# MAK11, Protein MAK11 in Saccharomyces cerevisiae

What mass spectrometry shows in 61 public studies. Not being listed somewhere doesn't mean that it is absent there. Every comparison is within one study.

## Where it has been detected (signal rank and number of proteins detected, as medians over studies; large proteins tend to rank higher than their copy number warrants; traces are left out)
  cultured cells — rank 1400 of 3500 (54 studies, middle half 1000 to 1800)

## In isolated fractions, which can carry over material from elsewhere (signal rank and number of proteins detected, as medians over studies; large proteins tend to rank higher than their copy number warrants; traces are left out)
  cultured cells, nucleus — rank 270 of 3400 (1 study)
  cultured cells, 78,000 g pellet — rank 300 of 2800 (1 study)
  cultured cells, pellet fraction (high molecular weight complexes) — rank 190 of 830 (1 study)
  cultured cells, crude membranes — rank 410 of 3500 (1 study)
  cultured cells, 24,000 g pellet — rank 430 of 3400 (1 study)
  cultured cells, 12,000 g pellet — rank 680 of 3600 (1 study)
  cultured cells, insoluble fraction — rank 790 of 3000 (2 studies, 760 to 830)
  cultured cells, cytosol — rank 740 of 2600 (1 study)
  cultured cells, 6,000 g pellet — rank 980 of 4000 (1 study)
  cultured cells, chromatin — rank 1200 of 4000 (1 study)
  cultured cells, 1,000 g pellet — rank 1100 of 3900 (1 study)

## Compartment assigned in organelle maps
  nucleus — yeast cells

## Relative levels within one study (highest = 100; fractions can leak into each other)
  fractions of cultured cells: crude membranes 100, ER membranes, Rtn1 immunoisolation 86, whole 46, carbonate-washed membranes 14
  fractions of cultured cells: 78,000 g pellet 100, 24,000 g pellet 72, 12,000 g pellet 46, 6,000 g pellet 38, down to 3,000 g pellet 29

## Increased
  Saccharomyces cerevisiae cells | 2 h recovery vs YPE growth, wild type | 1.7x (n=3)

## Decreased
  Saccharomyces cerevisiae cells | 42 °C for 60 min vs 25 °C, Hsf1-depleted Msn2/4-deleted cells | 2.4x (n=3)
  Saccharomyces cerevisiae cells | 37 °C for 60 min vs 25 °C, Hsf1-depleted Msn2/4-deleted cells | 1.6x (n=3)
  Saccharomyces cerevisiae cells | Hsf1 depletion with Msn2/Msn4 deletion vs wild type, at 37 °C for 60 min | 1.5x (n=3)
  whole-cell homogenate of Saccharomyces cerevisiae (strain SSY122) cells grown in SCD medium | 2 ug/ml tunicamycin (3 h) vs untreated | 1.7x (n=3)
  mitochondria isolated from Saccharomyces cerevisiae YPH499 cells | 37 °C vs 23 °C in wild type | 1.6x (n=4)

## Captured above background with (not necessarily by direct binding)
  cobalt-affinity pull-downs from UV-irradiated Saccharomyces cerevisiae W303 cells | His-Hsc82 pull-down vs untagged strain pull-down | quantified only in His-Hsc82 WT (n=3)
  cobalt-affinity pull-downs from UV-irradiated Saccharomyces cerevisiae W303 cells | His-Hsp90-Bpa pull-down vs untagged strain pull-down | quantified only in Hsp90-Bpa (n=3)

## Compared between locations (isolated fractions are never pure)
  high-speed sedimentation fractions of cross-linked lysate of Saccharomyces cerevisiae cells expressing Myc-tagged Tpk3 | pellet vs supernatant fraction, unstressed | 11x higher (n=3)
  Saccharomyces cerevisiae cells expressing Elo3 bait grown in SCD complete medium | Elo3-isolated ER membranes vs whole cell lysate | 4x lower (n=3)
  Saccharomyces cerevisiae cells expressing Rtn1 bait grown in SCD complete medium | Rtn1-isolated ER membranes vs whole cell lysate | 4x lower (n=3)

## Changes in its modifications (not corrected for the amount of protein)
  S376 phosphorylation (P20484): Saccharomyces cerevisiae cells grown in SD medium | 8 days of starvation vs exponential growth, both untreated | 3.3x lower (n=3)
  S376 phosphorylation (P20484): Saccharomyces cerevisiae BY4741 cells | starvation vs exponential growth | 4.9x higher (n=2)
  S380 phosphorylation (P20484): Saccharomyces cerevisiae cells grown in synthetic dextrose complete medium | rapamycin for 1 h vs untreated, in npr1 deletion cells | 1.8x lower (n=3)
  S380 phosphorylation (P20484): Saccharomyces cerevisiae cells grown in SD medium | 8 days of starvation vs exponential growth, both untreated | 1.8x lower (n=3)
  S380 phosphorylation (P20484): Saccharomyces cerevisiae BY4741 cells | starvation vs exponential growth | 3x lower (n=2)